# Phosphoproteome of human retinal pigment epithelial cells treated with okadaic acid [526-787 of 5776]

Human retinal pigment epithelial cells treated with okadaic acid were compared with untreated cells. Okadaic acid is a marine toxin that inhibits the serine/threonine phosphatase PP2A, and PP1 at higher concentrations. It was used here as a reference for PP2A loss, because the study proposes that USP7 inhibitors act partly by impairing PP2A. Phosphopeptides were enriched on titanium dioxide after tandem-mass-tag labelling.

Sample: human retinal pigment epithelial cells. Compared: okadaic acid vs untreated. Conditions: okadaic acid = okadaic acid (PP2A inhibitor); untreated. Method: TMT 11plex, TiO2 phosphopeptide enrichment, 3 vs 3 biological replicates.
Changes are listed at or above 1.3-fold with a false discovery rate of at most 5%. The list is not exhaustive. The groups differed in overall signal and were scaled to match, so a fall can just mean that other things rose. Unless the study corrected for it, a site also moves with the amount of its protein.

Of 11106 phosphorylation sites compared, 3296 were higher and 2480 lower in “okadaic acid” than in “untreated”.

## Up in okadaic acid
Gene	Site	Protein id	Protein	Factor	Replicates agreeing	q
CTTN	S282	Q14247	Src substrate cortactin	5.1-fold	3/3	2e-06
EIF4G3	S1074	O43432	Eukaryotic translation initiation factor 4 gamma 3	5.1-fold	3/3	2e-06
CTTN	S156	Q14247	Src substrate cortactin	5.1-fold	3/3	1e-05
DENND5B	T1078	Q6ZUT9	DENN domain-containing protein 5B	5.1-fold	3/3	5e-05
PALLD	S1352	Q8WX93	Palladin	5.1-fold	3/3	4e-06
IFI16	T448	Q16666	Gamma-interferon-inducible protein 16	5.1-fold	3/3	6e-06
PTPN23	S484	Q9H3S7	Tyrosine-protein phosphatase non-receptor type 23	5.1-fold	3/3	3e-06
MACF1	S1378	Q9UPN3	Microtubule-actin cross-linking factor 1, isoforms 1/2/3/4/5	5.1-fold	3/3	9e-07
CKAP5	T569	Q14008	Cytoskeleton-associated protein 5	5.1-fold	3/3	2e-06
AHNAK	T4100	Q09666	Neuroblast differentiation-associated protein AHNAK	5-fold	3/3	6e-07
AHNAK2	S3782	Q8IVF2	Protein AHNAK2	5-fold	3/3	2e-05
RANBP2	T1146	P49792	E3 SUMO-protein ligase RanBP2	5-fold	3/3	2e-05
CTNNA1	S851	P35221	Catenin alpha-1	5-fold	3/3	3e-06
KRT8	S477	P05787	Keratin, type II cytoskeletal 8	5-fold	3/3	2e-06
KRT8	S13	P05787	Keratin, type II cytoskeletal 8	5-fold	3/3	7e-07
RTF1	Y703	Q92541	RNA polymerase-associated protein RTF1 homolog	5-fold	3/3	2e-06
TGFB1I1	S166	O43294	Transforming growth factor beta-1-induced transcript 1 protein	5-fold	3/3	5e-06
LMNA	S12	P02545	Prelamin-A/C	5-fold	3/3	1e-06
SRSF6	S93	Q13247	Serine/arginine-rich splicing factor 6	5-fold	3/3	1e-05
RIF1	S1008	Q5UIP0	Telomere-associated protein RIF1	5-fold	3/3	6e-06
SRRM1	S10	Q8IYB3	Serine/arginine repetitive matrix protein 1	5-fold	3/3	8e-06
CDC5L	S358	Q99459	Cell division cycle 5-like protein	4.9-fold	3/3	2e-06
LMO7	S280	Q8WWI1	LIM domain only protein 7	4.9-fold	3/3	8e-07
KRT8	S253	P05787	Keratin, type II cytoskeletal 8	4.9-fold	3/3	7e-05
ATXN2	S624	Q99700	Ataxin-2	4.9-fold	3/3	1e-06
BCLAF1	S450	Q9NYF8	Bcl-2-associated transcription factor 1	4.9-fold	3/3	2e-06
PDLIM2	S266	Q96JY6	PDZ and LIM domain protein 2	4.9-fold	3/3	3e-05
RAB32	S152	Q13637	Ras-related protein Rab-32	4.9-fold	3/3	8e-06
TBC1D5	S558	Q92609	TBC1 domain family member 5	4.9-fold	3/3	6e-07
KIAA1671	S797	Q9BY89	Uncharacterized protein KIAA1671	4.9-fold	3/3	7e-06
CHEK1	S286	O14757	Serine/threonine-protein kinase Chk1	4.9-fold	3/3	5e-06
ADRM1	S405	Q16186	Proteasomal ubiquitin receptor ADRM1	4.9-fold	3/3	1e-05
PCNP	S77	Q8WW12	PEST proteolytic signal-containing nuclear protein	4.9-fold	3/3	1e-06
AHNAK	S5195	Q09666	Neuroblast differentiation-associated protein AHNAK	4.9-fold	3/3	5e-06
PDAP1	S176	Q13442	28 kDa heat- and acid-stable phosphoprotein	4.8-fold	3/3	6e-07
NUP88	S221	Q99567	Nuclear pore complex protein Nup88	4.8-fold	3/3	1e-05
VIM	T436	P08670	Vimentin	4.8-fold	3/3	3e-06
DBNL	S272	Q9UJU6	Drebrin-like protein	4.8-fold	3/3	2e-06
SF3B2	S343	Q13435	Splicing factor 3B subunit 2	4.8-fold	3/3	4e-07
SPAG9	S203	O60271	C-Jun-amino-terminal kinase-interacting protein 4	4.8-fold	3/3	4e-06
HECTD1	S1571	Q9ULT8	E3 ubiquitin-protein ligase HECTD1	4.8-fold	3/3	3e-06
RBM3	S114	P98179	RNA-binding protein 3	4.8-fold	3/3	7e-06
LMO7	S1187	Q8WWI1	LIM domain only protein 7	4.8-fold	3/3	9e-05
CTDSPL2	S9	Q05D32	CTD small phosphatase-like protein 2	4.8-fold	3/3	1e-05
THRAP3	S444	Q9Y2W1	Thyroid hormone receptor-associated protein 3	4.7-fold	3/3	1e-06
AHNAK	T590	Q09666	Neuroblast differentiation-associated protein AHNAK	4.7-fold	3/3	2e-06
TUBGCP3	S896	Q96CW5	Gamma-tubulin complex component 3	4.7-fold	3/3	3e-06
PPFIBP1	S459	Q86W92	Liprin-beta-1	4.7-fold	3/3	3e-05
CCNB2	T8	O95067	G2/mitotic-specific cyclin-B2	4.7-fold	3/3	2e-06
PPP1R13L	S183	Q8WUF5	RelA-associated inhibitor	4.7-fold	3/3	1e-06
EIF4B	S359	P23588	Eukaryotic translation initiation factor 4B	4.7-fold	3/3	1e-06
SUGP2	S1032	Q8IX01	SURP and G-patch domain-containing protein 2	4.7-fold	3/3	2e-05
LUZP1	S667	Q86V48	Leucine zipper protein 1	4.7-fold	3/3	0.0001
STMN1/STMN2	S46	P16949	Stathmin	4.7-fold	3/3	9e-06
HSP90AB1	S718	P08238	Heat shock protein HSP 90-beta	4.7-fold	3/3	1e-06
AHNAK	S5519	Q09666	Neuroblast differentiation-associated protein AHNAK	4.6-fold	3/3	8e-06
MTX3	S249	Q5HYI7	Metaxin-3	4.6-fold	3/3	3e-06
TANK	S208	Q92844	TRAF family member-associated NF-kappa-B activator	4.6-fold	3/3	8e-07
PRRC2A	S1778	P48634	Protein PRRC2A	4.6-fold	3/3	1e-05
PDZD8	S496	Q8NEN9	PDZ domain-containing protein 8	4.6-fold	3/3	2e-06
MPRIP	S265	Q6WCQ1	Myosin phosphatase Rho-interacting protein	4.6-fold	3/3	4e-05
BIRC6	S590	Q9NR09	Dual E2 ubiquitin-conjugating enzyme/E3 ubiquitin-protein ligase BIRC6	4.6-fold	3/3	2e-06
RAI14	S318	Q9P0K7	Ankycorbin	4.6-fold	3/3	1e-06
ANKLE2	S647	Q86XL3	Ankyrin repeat and LEM domain-containing protein 2	4.6-fold	3/3	2e-05
EPS15L1	S374	Q9UBC2	Epidermal growth factor receptor substrate 15-like 1	4.6-fold	3/3	6e-06
AHNAK2	S960	Q8IVF2	Protein AHNAK2	4.6-fold	3/3	1e-06
MAP1B	S1764	P46821	Microtubule-associated protein 1B	4.6-fold	3/3	8e-07
PSMD9	S129	O00233	26S proteasome non-ATPase regulatory subunit 9	4.6-fold	3/3	1e-05
ALYREF	S8	Q86V81	THO complex subunit 4	4.5-fold	3/3	2e-06
RIPK1	S25	Q13546	Receptor-interacting serine/threonine-protein kinase 1	4.5-fold	3/3	0.0006
IFT88	S124	Q13099	Intraflagellar transport protein 88 homolog	4.5-fold	3/3	6e-06
HDLBP	S1252	Q00341	Vigilin	4.5-fold	3/3	2e-05
MAP1B	S1891	P46821	Microtubule-associated protein 1B	4.5-fold	3/3	2e-06
VIM	S83	P08670	Vimentin	4.5-fold	3/3	3e-05
CLASP1	S594	Q7Z460	CLIP-associating protein 1	4.5-fold	3/3	6e-06
PDCL3	S43	Q9H2J4	Phosducin-like protein 3	4.5-fold	3/3	4e-06
AMOTL2	S166	Q9Y2J4	Angiomotin-like protein 2	4.5-fold	3/3	0.0002
MAP1B	S1922	P46821	Microtubule-associated protein 1B	4.5-fold	3/3	9e-06
PMS2/PMS2P1	S6	P54278	Mismatch repair endonuclease PMS2	4.5-fold	3/3	2e-05
STK4/STK3	T177	Q13043	Serine/threonine-protein kinase 4	4.5-fold	3/3	9e-07
VIM	S49	P08670	Vimentin	4.5-fold	3/3	9e-07
EIF6	S243	P56537	Eukaryotic translation initiation factor 6	4.5-fold	3/3	0.0003
IRF2BPL	S540	Q9H1B7	Probable E3 ubiquitin-protein ligase IRF2BPL	4.5-fold	3/3	8e-05
CEP170	T734	Q5SW79	Centrosomal protein of 170 kDa	4.5-fold	3/3	4e-05
AHNAK	S4912	Q09666	Neuroblast differentiation-associated protein AHNAK	4.5-fold	3/3	9e-06
EIF2A	S526	Q9BY44	Eukaryotic translation initiation factor 2A	4.5-fold	3/3	1e-06
WDHD1	S1058	O75717	WD repeat and HMG-box DNA-binding protein 1	4.4-fold	3/3	8e-07
CEP192	S196	Q8TEP8	Centrosomal protein of 192 kDa	4.4-fold	3/3	3e-06
CTTN	S298	Q14247	Src substrate cortactin	4.4-fold	3/3	3e-06
HSPB1	S15	P04792	Heat shock protein beta-1	4.4-fold	3/3	1e-06
EEF2	S502	P13639	Elongation factor 2	4.4-fold	3/3	7e-06
PLEKHA5	S382	Q9HAU0	Pleckstrin homology domain-containing family A member 5	4.4-fold	3/3	7e-05
AHNAK2	S3343	Q8IVF2	Protein AHNAK2	4.4-fold	3/3	2e-06
FLNC	S2181	Q14315	Filamin-C	4.4-fold	3/3	9e-07
CIRBP	S159	Q14011	Cold-inducible RNA-binding protein	4.4-fold	3/3	2e-05
AHNAK	S1123	Q09666	Neuroblast differentiation-associated protein AHNAK	4.4-fold	3/3	7e-05
EDC4	S583	Q6P2E9	Enhancer of mRNA-decapping protein 4	4.4-fold	3/3	9e-07
AHNAK2	S868	Q8IVF2	Protein AHNAK2	4.4-fold	3/3	1e-06
CTTN	S155	Q14247	Src substrate cortactin	4.4-fold	3/3	2e-05
LARP1	T376	Q6PKG0	La-related protein 1	4.4-fold	3/3	4e-06
ZFP36	S186	P26651	mRNA decay activator protein ZFP36	4.4-fold	3/3	2e-06
EIF4B	S283	P23588	Eukaryotic translation initiation factor 4B	4.3-fold	3/3	4e-06
AHNAK	S4908	Q09666	Neuroblast differentiation-associated protein AHNAK	4.3-fold	3/3	4e-06
AHNAK	S819	Q09666	Neuroblast differentiation-associated protein AHNAK	4.3-fold	3/3	2e-06
MRE11	S619	P49959	Double-strand break repair protein MRE11	4.3-fold	3/3	2e-06
SPTBN1	S2358	Q01082	Spectrin beta chain, non-erythrocytic 1	4.3-fold	3/3	5e-05
AHNAK	S5620	Q09666	Neuroblast differentiation-associated protein AHNAK	4.3-fold	3/3	7e-05
DBNL	S283	Q9UJU6	Drebrin-like protein	4.3-fold	3/3	4e-06
GATAD2B	S517	Q8WXI9	Transcriptional repressor p66-beta	4.3-fold	3/3	9e-05
PALM2AKAP2	S443	Q9Y2D5	PALM2-AKAP2 fusion protein	4.3-fold	3/3	1e-05
AHNAK	S2454	Q09666	Neuroblast differentiation-associated protein AHNAK	4.3-fold	3/3	3e-05
SNAP29	S204	O95721	Synaptosomal-associated protein 29	4.3-fold	3/3	4e-06
SRRT	S26	Q9BXP5	Serrate RNA effector molecule homolog	4.3-fold	3/3	2e-06
ATXN2L	S680	Q8WWM7	Ataxin-2-like protein	4.3-fold	3/3	5e-05
PALM2AKAP2	S632	Q9Y2D5	PALM2-AKAP2 fusion protein	4.3-fold	3/3	5e-06
FEN1	S349	P39748	Flap endonuclease 1	4.3-fold	3/3	4e-06
AHNAK	S4960	Q09666	Neuroblast differentiation-associated protein AHNAK	4.3-fold	3/3	1e-06
STRN	S301	O43815	Striatin	4.2-fold	3/3	2e-06
SEC16A	S2081	O15027	Protein transport protein Sec16A	4.2-fold	3/3	2e-06
PHAX	S164	Q9H814	Phosphorylated adapter RNA export protein	4.2-fold	3/3	4e-05
AFAP1	T315	Q8N556	Actin filament-associated protein 1	4.2-fold	3/3	4e-06
TNRC6B	S815	Q9UPQ9	Trinucleotide repeat-containing gene 6B protein	4.2-fold	3/3	1e-05
TMPO	S433	P42166	Lamina-associated polypeptide 2, isoform alpha	4.2-fold	3/3	7e-06
CRYBG3	S802	Q68DQ2	Very large A-kinase anchor protein	4.2-fold	3/3	2e-05
AHNAK2	S820	Q8IVF2	Protein AHNAK2	4.2-fold	3/3	5e-06
ZNF638	S1882	Q14966	Zinc finger protein 638	4.2-fold	3/3	7e-05
UBAP2	S1095	Q5T6F2	Ubiquitin-associated protein 2	4.2-fold	3/3	4e-05
HMGN1/HMGN4/HMGN2/…	S21	P05114	Non-histone chromosomal protein HMG-14	4.2-fold	3/3	1e-05
EIF2A	T103	Q9BY44	Eukaryotic translation initiation factor 2A	4.2-fold	3/3	9e-05
VIM	S278	P08670	Vimentin	4.2-fold	3/3	5e-06
NUMA1	S2062	Q14980	Nuclear mitotic apparatus protein 1	4.2-fold	3/3	0.0002

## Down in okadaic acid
Gene name	Residue	Accession	Name	Factor	Replicates agreeing	q
ERCC6L	S820	Q2NKX8	DNA excision repair protein ERCC-6-like	1.9-fold	3/3	6e-05
AKT2	T451	P31751	RAC-beta serine/threonine-protein kinase	1.9-fold	3/3	4e-05
NCL	T92	P19338	Nucleolin	1.9-fold	3/3	0.002
PRPF38B	S529	Q5VTL8	Pre-mRNA-splicing factor 38B	1.9-fold	3/3	1e-05
RASAL2	S928	Q9UJF2	Ras GTPase-activating protein nGAP	1.9-fold	3/3	0.0007
MICALL1	S295	Q8N3F8	MICAL-like protein 1	1.9-fold	3/3	0.0002
SYNRG	S469	Q9UMZ2	Synergin gamma	1.9-fold	3/3	0.0004
ATRX	S677	P46100	Transcriptional regulator ATRX	1.9-fold	3/3	0.0002
PXN	S244	P49023	Paxillin	1.9-fold	3/3	0.0003
SMARCA4	S1382	P51532	SWI/SNF-related matrix-associated actin-dependent regulator of chromatin subfamily A member 4	1.9-fold	3/3	3e-05
RBM10	S738	P98175	RNA-binding protein 10	1.9-fold	3/3	6e-05
TNS1	S1032	Q9HBL0	Tensin-1	1.9-fold	3/3	2e-05
RFC1	S311	P35251	Replication factor C subunit 1	1.9-fold	3/3	3e-05
SLMAP	S452	Q14BN4	Sarcolemmal membrane-associated protein	1.9-fold	3/3	0.0002
MKI67	S2528	P46013	Proliferation marker protein Ki-67	1.9-fold	3/3	8e-05
NCL	T99	P19338	Nucleolin	1.9-fold	3/3	0.0006
AHNAK	S5782	Q09666	Neuroblast differentiation-associated protein AHNAK	1.9-fold	3/3	6e-05
MACF1	S1367	Q9UPN3	Microtubule-actin cross-linking factor 1, isoforms 1/2/3/4/5	1.9-fold	3/3	0.0001
RFC1	S312	P35251	Replication factor C subunit 1	1.9-fold	3/3	1e-05
CAVIN1	S389	Q6NZI2	Caveolae-associated protein 1	1.9-fold	3/3	0.0002
RPS6	S244	P62753	Small ribosomal subunit protein eS6	1.9-fold	3/3	1e-05
RBM10	S736	P98175	RNA-binding protein 10	1.9-fold	3/3	7e-05
SF3B2	S307	Q13435	Splicing factor 3B subunit 2	1.9-fold	3/3	5e-05
CACTIN	S489	Q8WUQ7	Splicing factor Cactin	1.9-fold	3/3	0.0001
PML	S504	P29590	Protein PML	1.9-fold	3/3	9e-05
SRRM1	S756	Q8IYB3	Serine/arginine repetitive matrix protein 1	1.9-fold	3/3	2e-05
GALNT7	S103	Q86SF2	N-acetylgalactosaminyltransferase 7	1.9-fold	3/3	3e-05
SRRM2	S1462	Q9UQ35	Serine/arginine repetitive matrix protein 2	1.9-fold	3/3	0.0001
KLC2	S545	Q9H0B6	Kinesin light chain 2	1.9-fold	3/3	0.0002
HMGA2	S105	P52926	High mobility group protein HMGI-C	1.9-fold	3/3	5e-05
MAP1B	S1144	P46821	Microtubule-associated protein 1B	1.9-fold	3/3	0.0001
VCPIP1	T770	Q96JH7	Deubiquitinating protein VCPIP1	1.9-fold	3/3	0.0005
PIEZO1	S1621	Q92508	Piezo-type mechanosensitive ion channel component 1	1.9-fold	3/3	0.0002
ADD1	S586	P35611	Alpha-adducin	1.9-fold	3/3	0.0009
AFAP1	S342 and/or S343	Q8N556	Actin filament-associated protein 1	1.9-fold	3/3	0.0001
HUWE1	S3373	Q7Z6Z7	E3 ubiquitin-protein ligase HUWE1	1.9-fold	3/3	0.02
CDHR2	Y200	Q9BYE9	Cadherin-related family member 2	1.9-fold	3/3	0.003
PCM1	S1768	Q15154	Pericentriolar material 1 protein	1.9-fold	3/3	0.0001
CDK13	S383	Q14004	Cyclin-dependent kinase 13	1.9-fold	3/3	2e-05
TRIP10	S296	Q15642	Cdc42-interacting protein 4	1.9-fold	3/3	2e-05
SRRM2	S1521	Q9UQ35	Serine/arginine repetitive matrix protein 2	1.9-fold	3/3	0.0002
CCAR2	S687	Q8N163	Cell cycle and apoptosis regulator protein 2	1.9-fold	3/3	0.0003
TRIP12	S1036	Q14669	E3 ubiquitin-protein ligase TRIP12	1.9-fold	3/3	4e-05
LIMA1	S686	Q9UHB6	LIM domain and actin-binding protein 1	1.9-fold	3/3	0.0001
CDC25B	S353	P30305	M-phase inducer phosphatase 2	1.9-fold	3/3	6e-05
CLUH	S664	O75153	Clustered mitochondria protein homolog	1.9-fold	3/3	5e-05
ZC3H12C	S612	Q9C0D7	Probable ribonuclease ZC3H12C	1.9-fold	3/3	0.001
CTTNBP2NL	T490	Q9P2B4	CTTNBP2 N-terminal-like protein	1.9-fold	3/3	0.0008
RPL14	S139	P50914	Large ribosomal subunit protein eL14	1.9-fold	3/3	7e-05
KSR1	S311	Q8IVT5	Kinase suppressor of Ras 1	1.9-fold	3/3	0.0007
MPRIP	T1025	Q6WCQ1	Myosin phosphatase Rho-interacting protein	1.9-fold	3/3	0.02
ELF4	S151	Q99607	ETS-related transcription factor Elf-4	1.9-fold	3/3	0.0006
RSF1	Y1281	Q96T23	Remodeling and spacing factor 1	1.9-fold	3/3	0.0003
TSSK1B	T75 and/or Y76	Q9BXA7	Testis-specific serine/threonine-protein kinase 1	1.9-fold	3/3	0.001
HIPK2/HIPK1	Y361	Q9H2X6	Homeodomain-interacting protein kinase 2	1.9-fold	3/3	8e-05
ASPH	S29	Q12797	Aspartyl/asparaginyl beta-hydroxylase	1.9-fold	3/3	0.003
MATR3	S606	P43243	Matrin-3	1.9-fold	3/3	3e-05
SRRM2	S1069	Q9UQ35	Serine/arginine repetitive matrix protein 2	1.9-fold	3/3	0.0001
ESF1	S663	Q9H501	ESF1 homolog	1.9-fold	3/3	8e-05
TMEM245	S332	Q9H330	Transmembrane protein 245	1.9-fold	3/3	0.001
LLGL1	S420	Q15334	Lethal(2) giant larvae protein homolog 1	1.9-fold	3/3	0.007
SH3BP5L	S30	Q7L8J4	SH3 domain-binding protein 5-like	1.9-fold	3/3	0.0001
PNN	S695	Q9H307	Pinin	1.8-fold	3/3	2e-05
SYNRG	S756	Q9UMZ2	Synergin gamma	1.8-fold	3/3	0.0003
NSD2	S437	O96028	Histone-lysine N-methyltransferase NSD2	1.8-fold	3/3	6e-05
TCOF1	S233	Q13428	Treacle protein	1.8-fold	3/3	4e-05
CTTNBP2NL	S488	Q9P2B4	CTTNBP2 N-terminal-like protein	1.8-fold	3/3	7e-05
HMGA2	S101 and/or S102	P52926	High mobility group protein HMGI-C	1.8-fold	3/3	7e-05
TOP2B	S1466	Q02880	DNA topoisomerase 2-beta	1.8-fold	3/3	6e-05
AHNAK	S5866	Q09666	Neuroblast differentiation-associated protein AHNAK	1.8-fold	3/3	0.0002
SH3BP4	S296	Q9P0V3	SH3 domain-binding protein 4	1.8-fold	3/3	0.0005
SRRM2	S1582	Q9UQ35	Serine/arginine repetitive matrix protein 2	1.8-fold	3/3	0.0002
TFE3	S548	P19532	Transcription factor E3	1.8-fold	3/3	0.0005
LMO7	S1129	Q8WWI1	LIM domain only protein 7	1.8-fold	3/3	5e-05
INF2	S1188	Q27J81	Inverted formin-2	1.8-fold	3/3	0.003
TRPS1	S1066	Q9UHF7	Zinc finger transcription factor Trps1	1.8-fold	3/3	5e-05
AKT1S1	S183	Q96B36	Proline-rich AKT1 substrate 1	1.8-fold	3/3	0.02
DLC1	S946	Q96QB1	Rho GTPase-activating protein 7	1.8-fold	3/3	0.0001
UQCC1	T73 and/or S77 and/or T78	Q9NVA1	Ubiquinol-cytochrome c reductase complex assembly factor 1	1.8-fold	3/3	0.006
TOP2A	S4	P11388	DNA topoisomerase 2-alpha	1.8-fold	3/3	0.0002
MAP7D1	S86	Q3KQU3	MAP7 domain-containing protein 1	1.8-fold	3/3	0.002
WRNIP1	S91 and/or S92	Q96S55	ATPase WRNIP1	1.8-fold	3/3	0.001
DOCK4	S1620	Q8N1I0	Dedicator of cytokinesis protein 4	1.8-fold	3/3	0.0007
SMARCAD1	S127	Q9H4L7	SWI/SNF-related matrix-associated actin-dependent regulator of chromatin subfamily A containing DEAD/H box 1	1.8-fold	3/3	0.0004
THRAP3	S320	Q9Y2W1	Thyroid hormone receptor-associated protein 3	1.8-fold	3/3	0.001
SPAG9	S332	O60271	C-Jun-amino-terminal kinase-interacting protein 4	1.8-fold	3/3	0.01
ZC3H18	S532	Q86VM9	Zinc finger CCCH domain-containing protein 18	1.8-fold	3/3	0.009
AFAP1	S679	Q8N556	Actin filament-associated protein 1	1.8-fold	3/3	0.0009
PLEKHG3	S618	A1L390	Pleckstrin homology domain-containing family G member 3	1.8-fold	3/3	0.0001
MAP4K5	S433	Q9Y4K4	Mitogen-activated protein kinase kinase kinase kinase 5	1.8-fold	3/3	0.004
MAP2	S1155	P11137	Microtubule-associated protein 2	1.8-fold	3/3	0.0002
RETREG3	S313	Q86VR2	Reticulophagy regulator 3	1.8-fold	3/3	0.0003
H1-4	T18	P10412	Histone H1.4	1.8-fold	3/3	0.0003
CTR9	S1087	Q6PD62	RNA polymerase-associated protein CTR9 homolog	1.8-fold	3/3	0.002
LMO7	T1048	Q8WWI1	LIM domain only protein 7	1.8-fold	3/3	0.003
SRRM2	S1522	Q9UQ35	Serine/arginine repetitive matrix protein 2	1.8-fold	3/3	0.0005
RETREG3	S436	Q86VR2	Reticulophagy regulator 3	1.8-fold	3/3	0.0002
SRRM2	S1581	Q9UQ35	Serine/arginine repetitive matrix protein 2	1.8-fold	3/3	0.0003
ATP11C	S1126	Q8NB49	Phospholipid-transporting ATPase IG	1.8-fold	3/3	0.02
LMO7	S246	Q8WWI1	LIM domain only protein 7	1.8-fold	3/3	0.0001
TSC2	S1132	P49815	Tuberin	1.8-fold	3/3	0.005
EPB41	S188	P11171	Protein 4.1	1.8-fold	3/3	0.02
MIA2	S1144	Q96PC5	Melanoma inhibitory activity protein 2	1.8-fold	3/3	0.003
KDM2B	S474	Q8NHM5	Lysine-specific demethylase 2B	1.8-fold	3/3	0.001
SMPD4	S792	Q9NXE4	Sphingomyelin phosphodiesterase 4	1.8-fold	3/3	0.02
THRAP3	T918	Q9Y2W1	Thyroid hormone receptor-associated protein 3	1.8-fold	3/3	6e-05
ZBTB21	S345	Q9ULJ3	Zinc finger and BTB domain-containing protein 21	1.8-fold	3/3	0.0001
ZKSCAN8	S193	Q15776	Zinc finger protein with KRAB and SCAN domains 8	1.8-fold	3/3	7e-05
FCHO1	S196	O14526	F-BAR domain only protein 1	1.8-fold	3/3	0.002
CDK12	S323 and/or S325	Q9NYV4	Cyclin-dependent kinase 12	1.8-fold	3/3	0.0004
SCAF11	S902	Q99590	Protein SCAF11	1.8-fold	3/3	5e-05
MAGED2	S247	Q9UNF1	Melanoma-associated antigen D2	1.8-fold	3/3	0.001
REEP4	S202	Q9H6H4	Receptor expression-enhancing protein 4	1.8-fold	3/3	0.005
CLCN7	S61	P51798	H(+)/Cl(-) exchange transporter 7	1.8-fold	3/3	0.0006
LARP4B	T732	Q92615	La-related protein 4B	1.8-fold	3/3	2e-05
FIP1L1	S259	Q6UN15	Pre-mRNA 3'-end-processing factor FIP1	1.8-fold	3/3	0.0002
SRRM2	S1073	Q9UQ35	Serine/arginine repetitive matrix protein 2	1.8-fold	3/3	0.0003
SRRM2	S1693	Q9UQ35	Serine/arginine repetitive matrix protein 2	1.8-fold	3/3	6e-05
LIG1	S76	P18858	DNA ligase 1	1.8-fold	3/3	0.0002
YJU2B	S362	P13994	Probable splicing factor YJU2B	1.8-fold	3/3	0.002
ARHGAP29	S171	Q52LW3	Rho GTPase-activating protein 29	1.8-fold	3/3	0.0004
CDCA7L	S138	Q96GN5	Cell division cycle-associated 7-like protein	1.8-fold	3/3	0.002
RSL1D1	S443	O76021	Ribosomal L1 domain-containing protein 1	1.8-fold	3/3	0.0001
LIN54	S310	Q6MZP7	Protein lin-54 homolog	1.8-fold	3/3	0.008
HUWE1	S2362	Q7Z6Z7	E3 ubiquitin-protein ligase HUWE1	1.8-fold	3/3	0.0006
SLC6A15	S687	Q9H2J7	Sodium-dependent neutral amino acid transporter B(0)AT2	1.8-fold	3/3	0.0001
SRRM2	S973	Q9UQ35	Serine/arginine repetitive matrix protein 2	1.8-fold	3/3	0.0002
SRPK1	S51	Q96SB4	SRSF protein kinase 1	1.8-fold	3/3	0.0001
SRRM1	S754	Q8IYB3	Serine/arginine repetitive matrix protein 1	1.8-fold	3/3	3e-05
MYO18A	S2005 and/or S2006	Q92614	Unconventional myosin-XVIIIa	1.8-fold	3/3	0.0001
TCOF1	S1257	Q13428	Treacle protein	1.8-fold	3/3	0.0004